**Nuclear pore glycoprotein p62 (NUP62) in Homo sapiens (entries 1 to 267 of 802)**

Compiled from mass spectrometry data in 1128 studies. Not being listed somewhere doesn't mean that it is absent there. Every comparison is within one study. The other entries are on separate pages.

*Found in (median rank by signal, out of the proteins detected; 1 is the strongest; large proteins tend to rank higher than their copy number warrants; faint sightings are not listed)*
HEK293T cells (Homo sapiens with Severe acute respiratory syndrome coronavirus 2)  rank 360 of 5200 (1 study)
Flp-In 293 cells  rank 440 of 7700 (1 study)
TIG-3 cells  rank 490 of 6700 (1 study)
OV81.2 cells  rank 510 of 7200 (1 study)
HMC3 cells  rank 540 of 8100 (2 studies, 480 to 610)
OV231 cells  rank 560 of 7200 (1 study)
AC16 cells (Homo sapiens with Severe acute respiratory syndrome coronavirus 2)  rank 500 of 4400 (1 study)
high-grade glioma  rank 610 of 4600 (1 study)
midbrain organoids  rank 460 of 2500 (1 study)
lymphoma cell lines  rank 920 of 9100 (1 study)
OVCAR-3 cells  rank 890 of 7300 (3 studies, 850 to 2400)
BeWo b30 cells  rank 690 of 4000 (1 study)
lentoid bodies  rank 1100 of 8700 (1 study)
MAST109 cells  rank 1100 of 8700 (1 study)
SEM cells  rank 1000 of 8100 (1 study)
neural progenitor cells  rank 940 of 6500 (4 studies, 480 to 2200)
blastocyst  rank 910 of 5800 (1 study)
KCNR cells  rank 1100 of 8700 (1 study)
hESC-derived organoids  rank 1000 of 7200 (1 study)
Mast97 cells  rank 1100 of 8700 (1 study)
SK-N-BE(2)-C cells  rank 830 of 4700 (1 study)
SaOS-2 cells  rank 890 of 5400 (2 studies, 640 to 1100)
A431 cells  rank 1100 of 7900 (3 studies, 760 to 2200)
QBI-293 cells  rank 1100 of 7000 (1 study)
2-cell embryo  rank 1000 of 6100 (1 study)
germinal vesicle oocytes  rank 1000 of 6000 (1 study)
KYSE-270 cells  rank 1200 of 8300 (1 study)
293T cells (Homo sapiens with Severe acute respiratory syndrome coronavirus 2)  rank 1100 of 7600 (1 study)
TT cells  rank 1200 of 8100 (1 study)
EBC-1 cells  rank 940 of 5000 (2 studies, 370 to 1500)
HCA2 fibroblasts  rank 600 of 2000 (1 study)
stem cell-derived islets  rank 930 of 4700 (1 study)
Huh7 cells (Homo sapiens with Severe acute respiratory syndrome coronavirus 2)  rank 1000 of 5900 (2 studies, 920 to 1200)
A549-ACE2 cells (Homo sapiens with Severe acute respiratory syndrome-related coronavirus)  rank 1000 of 5700 (1 study)
ERα-CALUX cells  rank 950 of 4700 (1 study)
Huh7 xenograft tumor (Homo sapiens with Mus musculus)  rank 930 of 4400 (1 study)
iPSC-derived cardiac cells  rank 1200 of 6800 (1 study)
iPSC-derived dopaminergic neurons  rank 1300 of 8800 (1 study)
HMEC-1 cells  rank 820 of 3300 (1 study)
SK-BR-3 cells  rank 1100 of 5600 (3 studies, 920 to 2700)
Huh7 cells (Homo sapiens with MERS coronavirus)  rank 1200 of 6900 (1 study)
CD4+ T cells  rank 1200 of 7700 (3 studies, 780 to 1600)
MV4-11 cells  rank 1100 of 6300 (6 studies, 1000 to 3500)
143B cells  rank 960 of 4500 (1 study)
peripheral blood AML blasts  rank 1100 of 5500 (1 study)
HK-2 cells (Homo sapiens with Severe acute respiratory syndrome coronavirus 2)  rank 950 of 4300 (1 study)
COR-L24 cells  rank 1300 of 8500 (1 study)
sperm  rank 920 of 4000 (7 studies, 360 to 1500)
HGEK-16 gingival keratinocytes (Homo sapiens with Aggregatibacter actinomycetemcomitans)  rank 840 of 3300 (1 study)
LM3 cells  rank 1100 of 5300 (1 study)
pluripotent stem cells  rank 1100 of 5600 (1 study)
telencephalic organoids  rank 1100 of 5900 (1 study)
memory T cells  rank 1100 of 5500 (1 study)
1321N1 cells  rank 1600 of 11000 (1 study)
acute myeloid leukemia cells  rank 990 of 4300 (1 study)
HEK293 Flp-In cells  rank 1400 of 8400 (1 study)
Huh7 cells (Homo sapiens with SARS coronavirus)  rank 1200 of 6500 (1 study)
embryonic stem cells  rank 1300 of 7100 (6 studies, 680 to 2300)
AMO-1 cells  rank 1100 of 5300 (1 study)
NB4 cells  rank 1100 of 4900 (2 studies, 1000 to 1200)
HGEK-16 gingival keratinocytes (Homo sapiens with Aggregatibacter aphrophilus)  rank 890 of 3300 (1 study)
MOLM-13 cells  rank 1200 of 5800 (3 studies, 910 to 1300)
OCI-Ly1 cells  rank 1400 of 7900 (1 study)
HGEK-16 gingival keratinocytes (Homo sapiens with Aggregatibacter aphrophilus with Aggregatibacter actinomycetemcomitans)  rank 900 of 3300 (1 study)
1BR3-hTERT cells  rank 1300 of 7400 (1 study)
MelJuSo cells  rank 1100 of 5000 (2 studies, 590 to 1600)
SNU-387 cells  rank 1200 of 6300 (2 studies, 68 to 2400)
induced pluripotent stem cells  rank 1300 of 7200 (19 studies, middle half 1200 to 1700)
NT2 cells  rank 1200 of 6100 (2 studies, 700 to 1700)
HGEK-16 gingival keratinocytes  rank 880 of 3100 (1 study)
iPS cells  rank 920 of 3400 (5 studies, 630 to 2000)
A375R cells  rank 1200 of 5600 (1 study)
BEAS-2B cells  rank 1100 of 5100 (2 studies, 880 to 1400)
MD55A3 cells  rank 1400 of 7700 (1 study)
colorectal cancer organoids  rank 1300 of 6200 (3 studies, 1200 to 1500)
T cells  rank 980 of 3700 (3 studies, 890 to 2200)
U251 cells  rank 1200 of 5400 (3 studies, 1100 to 3800)
HMy2.C1R cells  rank 1400 of 7700 (1 study)
iPSC-derived cardiomyocyte differentiation culture  rank 1100 of 4400 (1 study)
HUVEC-CS cells  rank 1200 of 5900 (1 study)
organotypic epidermis  rank 1300 of 6700 (1 study)
naive pluripotent stem cells  rank 1100 of 4300 (1 study)
Panc 10.05 cells  rank 1200 of 5500 (1 study)
K562 cells  rank 1300 of 6000 (22 studies, middle half 860 to 1600)
SK-N-SH cells (Homo sapiens with Severe acute respiratory syndrome coronavirus 2)  rank 1100 of 4600 (1 study)
LP-1 cells  rank 1500 of 8100 (1 study)
H4 cells  rank 1200 of 5100 (1 study)
PLB-985 cells  rank 1300 of 5900 (1 study)
LS180 cells  rank 1700 of 11000 (1 study)
Mono-Mac-6 cells  rank 1300 of 6000 (1 study)
LUHMES cells  rank 1100 of 4700 (2 studies, 720 to 1600)
SCaBER cells  rank 1200 of 5400 (1 study)
PeTa cells  rank 1000 of 3700 (1 study)
MM6 cells  rank 1300 of 5900 (1 study)
iPSC-derived neuronal cells  rank 1500 of 7600 (1 study)
293T cells  rank 1200 of 5400 (2 studies, 1100 to 1300)
H1975 cells  rank 930 of 3000 (1 study)
GAMG cells  rank 1400 of 7000 (2 studies, 1200 to 1700)
hTERT RPE-1 cells  rank 1500 of 7800 (2 studies, 1400 to 1600)
N/TERT-1 keratinocytes  rank 1400 of 6900 (1 study)
WaGa cells (Homo sapiens with Merkel cell polyomavirus)  rank 1100 of 4200 (1 study)
RD cells  rank 1500 of 7700 (2 studies, 1300 to 1700)
NALM-6 cells  rank 1600 of 8100 (1 study)
ML-2 cells  rank 1300 of 5800 (1 study)
OCI-AML3 cells  rank 1100 of 4300 (3 studies, 950 to 1300)
SU.86.86 cells  rank 1500 of 7900 (1 study)
microglia  rank 1500 of 7200 (1 study)
HL-60 cells  rank 1300 of 5400 (5 studies, 770 to 2300)
WM239A cells  rank 1500 of 7200 (1 study)
OPM-2 cells  rank 1600 of 8100 (1 study)
SW480 and SW620 cells  rank 1100 of 3700 (1 study)
peripheral blood leukemia cells  rank 1300 of 5600 (3 studies, 1000 to 1500)
SK-MEL-28 cells  rank 1900 of 11000 (1 study)
neurons  rank 1400 of 5800 (1 study)
EOL-1 cells  rank 1400 of 5900 (1 study)
NT2-D1 cells  rank 1200 of 4800 (1 study)
HEK293T cells  rank 1300 of 5500 (41 studies, middle half 1100 to 1600)
Jurkat cells  rank 1400 of 5900 (18 studies, middle half 1200 to 1600)
double-positive cells  rank 1400 of 5800 (1 study)
cultured cancer cells  rank 1600 of 8300 (1 study)
HEK293 cells  rank 1400 of 5700 (50 studies, middle half 1100 to 1900)
neural stem cells  rank 1700 of 8400 (2 studies, 1100 to 2300)
naive T cells  rank 1300 of 5400 (1 study)
gastric cancer cell lines  rank 1600 of 7500 (1 study)
iPSC-derived cardiomyocytes  rank 1400 of 6000 (7 studies, 700 to 1900)
adipose-derived stem cells  rank 1000 of 3100 (1 study)
A549 cells  rank 1400 of 6200 (30 studies, middle half 1100 to 2100)
T-ALL cells  rank 1600 of 7500 (1 study)
HAP1 cells  rank 1500 of 7000 (11 studies, middle half 1100 to 1700)
iPSC-derived myoblasts  rank 1400 of 5700 (1 study)
PEO1 cells  rank 1500 of 6300 (1 study)
PL-21 cells  rank 1400 of 5700 (1 study)
Ewing sarcoma xenograft tumors (Homo sapiens with Mus musculus)  rank 1400 of 5600 (1 study)
SW48 cells  rank 1100 of 3400 (1 study)
RC-K8 cells  rank 1600 of 7800 (1 study)
KG-1a cells  rank 1400 of 6000 (1 study)
SD-1 cells  rank 1400 of 5700 (1 study)
stem cell-derived cerebral organoids  rank 1400 of 5600 (1 study)
SK-MEL-239 cells  rank 1300 of 4700 (1 study)
THP-1 cells (Homo sapiens with Semliki Forest virus)  rank 1300 of 4900 (1 study)
DAOY cells  rank 1400 of 5900 (2 studies, 1400 to 1500)
HFFF-TERT fibroblasts (Homo sapiens with human cytomegalovirus)  rank 1400 of 5800 (1 study)
HEL92.1.7 cells  rank 1400 of 5800 (1 study)
thymus  rank 1000 of 3100 (1 study)
A431/CCKBR cells  rank 1100 of 3500 (1 study)
intestinal epithelial cell monolayers  rank 1400 of 5500 (1 study)
induced hepatocytes  rank 1500 of 5900 (1 study)
Calu-3 cells  rank 1600 of 7400 (2 studies, 1600 to 1700)
Huh7 cells (Homo sapiens with Poliovirus)  rank 810 of 1800 (1 study)
HPNE cells  rank 1300 of 4900 (1 study)
Huh7 cells (Homo sapiens with Dengue virus)  rank 820 of 1800 (1 study)
urothelial tumoroids  rank 1200 of 3800 (1 study)
MM.1S cells  rank 1400 of 5600 (8 studies, middle half 1400 to 1600)
T-REx-293 cells  rank 1600 of 7100 (2 studies, 1500 to 1800)
neural retina  rank 550 of 810 (1 study)
MCF7-TR cells  rank 690 of 1300 (1 study)
dentate gyrus  rank 1400 of 4900 (1 study)
AC16 cells  rank 1600 of 6500 (2 studies, 1500 to 1700)
KG-1 cells  rank 1500 of 6000 (1 study)
RKO cells  rank 1500 of 5900 (7 studies, 400 to 4300)
SET-2 cells  rank 1500 of 5900 (1 study)
Huh7 cells  rank 1600 of 7000 (12 studies, middle half 1100 to 2000)
U-87 MG cells  rank 1700 of 7400 (3 studies, 1500 to 1900)
AML cells  rank 1500 of 5800 (4 studies, 1000 to 3200)
UT-7 cells  rank 1500 of 5900 (1 study)
OCI-AML5 cells  rank 1500 of 5900 (1 study)
jejunal enteroids  rank 1600 of 6700 (1 study)
SNU-C5 cells (Homo sapiens with Escherichia coli)  rank 1900 of 9100 (1 study)
BLM cells  rank 1700 of 7700 (1 study)
UM-UC-3 cells  rank 1300 of 4100 (2 studies, 1100 to 1500)
Huh-7 Lunet cells  rank 1000 of 2700 (1 study)
SIG-M5 cells  rank 1500 of 5800 (1 study)
DLD-1 cells  rank 1300 of 4200 (8 studies, middle half 1300 to 1600)
HPAC cells  rank 1300 of 4300 (2 studies, 1200 to 1400)
DKFZ-BT40 cells  rank 1500 of 5600 (1 study)
HK-2 cells  rank 1400 of 4600 (2 studies, 1000 to 1700)
DKFZ-BT66 cells  rank 1500 of 5700 (1 study)
leukemic stem/progenitor cells  rank 1800 of 7800 (1 study)
A1847 cells  rank 1300 of 4400 (1 study)
U2OS cells  rank 1400 of 5000 (19 studies, middle half 1300 to 1900)
A549-ACE2 cells  rank 1500 of 5700 (3 studies, 1100 to 3500)
HCT116 cells  rank 1400 of 5100 (32 studies, middle half 1100 to 2000)
ACH-3P cells  rank 1000 of 2600 (1 study)
Huh7 cells (Homo sapiens with Zika virus)  rank 860 of 1800 (1 study)
SK-MEL-147 cells  rank 1800 of 8000 (1 study)
peripheral blood leukocytes  rank 1300 of 4100 (1 study)
Expi293F cells  rank 1200 of 3400 (1 study)
SF188 cells  rank 1100 of 2800 (1 study)
SH-SY5Y cells  rank 1700 of 7100 (15 studies, middle half 1400 to 2200)
NCI-H660 cells  rank 2000 of 9500 (1 study)
colon organoids  rank 1200 of 3300 (3 studies, 940 to 1700)
RS4;11 cells  rank 1600 of 5800 (1 study)
A549-ACE2 cells (Homo sapiens with Severe acute respiratory syndrome coronavirus 2)  rank 1500 of 5700 (3 studies, 950 to 3400)
skin-derived mast cells  rank 1300 of 4100 (1 study)
KMS-34 cells  rank 1400 of 4700 (1 study)
U1 cells (Homo sapiens with Human immunodeficiency virus 1)  rank 1600 of 6400 (1 study)
peripheral blood mononuclear cells  rank 1600 of 6100 (4 studies, 1300 to 2500)
induced neurons  rank 1700 of 6700 (4 studies, 1400 to 4000)
RPMI-8226 cells  rank 1600 of 6200 (2 studies, 1500 to 1700)
WM-266-4 cells  rank 1000 of 2500 (1 study)
CD34+ bone marrow cells  rank 1300 of 4100 (1 study)
prostate cancer cells  rank 1700 of 7100 (3 studies, 850 to 1800)
NCI-H23 cells  rank 1600 of 6100 (2 studies, 1400 to 1900)
Calu-3 cells (Homo sapiens with Severe acute respiratory syndrome coronavirus 2)  rank 1800 of 7400 (4 studies, 1600 to 2700)
RH36 cells  rank 1400 of 4300 (1 study)
H460 cells  rank 1400 of 4800 (2 studies, 790 to 2100)
RCC4 cells  rank 1700 of 6300 (1 study)
IMR-90 cells  rank 1800 of 7500 (1 study)
skin tumor  rank 1700 of 6500 (1 study)
glioma stem cells  rank 1900 of 8500 (2 studies, 1000 to 2800)
ovarian clear cell carcinoma cells  rank 1600 of 6100 (1 study)
THP-1 cells  rank 1500 of 5100 (15 studies, middle half 1200 to 1900)
mobilized peripheral blood CD34+ cells  rank 1900 of 8300 (1 study)
MEL202 R625G-DEG cells  rank 1900 of 7900 (1 study)
lymphoblastoid cells  rank 1300 of 3600 (2 studies, 1000 to 1500)
SNU-C5 cells  rank 1900 of 8000 (1 study)
iPSC-derived macrophages  rank 1500 of 5300 (3 studies, 1100 to 2300)
MFM223 and MDA-MB-231 cells  rank 1800 of 6900 (1 study)
OCI-AML2 cells  rank 1500 of 5200 (2 studies, 1300 to 1800)
urothelial tumor cells  rank 1300 of 3700 (1 study)
prostate tumor orthograft (Homo sapiens with Mus musculus)  rank 1200 of 3000 (1 study)
A549 cells (Homo sapiens with Human adenovirus C serotype 5)  rank 1600 of 5600 (1 study)
dental pulp stem cells  rank 1400 of 4400 (1 study)
A375 cells  rank 1600 of 5800 (15 studies, middle half 1100 to 2200)
melanoma tumor  rank 1100 of 2700 (1 study)
Patu-T cells  rank 1100 of 2800 (1 study)
GP2d cells  rank 1700 of 6200 (1 study)
amniotic fluid cells  rank 1100 of 2700 (1 study)
451Lu cells  rank 1400 of 4000 (1 study)
HaCaT cells (Homo sapiens with Human alphaherpesvirus 1)  rank 1700 of 5800 (1 study)
PNT1A cells  rank 1600 of 5300 (1 study)
cancer cell lines  rank 1800 of 6900 (2 studies, 970 to 2700)
HFF-1 cells  rank 1600 of 5400 (3 studies, 1200 to 2700)
A549 cells (Homo sapiens with Influenza B virus)  rank 1600 of 5300 (1 study)
tumor pericytes  rank 1700 of 5600 (1 study)
RPE1 cells  rank 1400 of 3800 (4 studies, 640 to 2100)
breast cell lines  rank 1100 of 2300 (1 study)
activated CD4+ T cells  rank 1300 of 3400 (1 study)
SW1990 cells  rank 1900 of 7000 (1 study)
MCF-7 cells  rank 1600 of 4800 (26 studies, middle half 1200 to 2100)
LNCaP cells  rank 1600 of 5000 (8 studies, middle half 1200 to 2100)
cultured breast cell line  rank 1900 of 6900 (1 study)
SK-N-BE(2) cells  rank 1800 of 6600 (2 studies, 1600 to 2000)
Kasumi-1 cells  rank 1500 of 4500 (3 studies, 1400 to 1600)
OMM2.5 cells  rank 1300 of 3400 (1 study)
U937 cells  rank 1700 of 5400 (6 studies, 1100 to 2300)
bronchial epithelial cells (Homo sapiens with Severe acute respiratory syndrome-related coronavirus)  rank 1700 of 5400 (1 study)
HCT-15 cells  rank 1800 of 5900 (2 studies, 380 to 3100)
bronchial epithelial cells (Homo sapiens with Severe acute respiratory syndrome coronavirus 2)  rank 1700 of 5400 (1 study)
iPSC-derived endothelial cells  rank 1900 of 6700 (1 study)
H1688 cells  rank 1100 of 2200 (1 study)
HSMM-C3 cells  rank 1500 of 4100 (1 study)
glioblastoma cells  rank 1800 of 6400 (5 studies, 1000 to 4200)
alveolar type 2 epithelial cells  rank 1200 of 2600 (1 study)
A549 cells (Homo sapiens with Severe acute respiratory syndrome coronavirus 2)  rank 1500 of 4100 (4 studies, 1100 to 2100)
MCF10A cells  rank 1900 of 6300 (7 studies, 1100 to 3300)
nasal mucosa  rank 1500 of 4000 (1 study)
SU-DIPGXIII cells  rank 1200 of 2600 (1 study)
HBEC3-KT cells  rank 1600 of 4600 (1 study)
N/TERT keratinocytes  rank 1600 of 4700 (1 study)
MDA-MB-231 cells  rank 1600 of 4700 (30 studies, middle half 1400 to 2000)
NB1 cells  rank 2100 of 8300 (2 studies, 1600 to 2700)
ME-1 cells  rank 1800 of 5800 (1 study)
MCF7 and T47D cells  rank 2000 of 7400 (1 study)
H1944 cells  rank 1200 of 2700 (1 study)
MEG-01 cells  rank 2000 of 7300 (2 studies, 1600 to 2400)
iPSC-derived midbrain progenitor cells  rank 1900 of 6700 (1 study)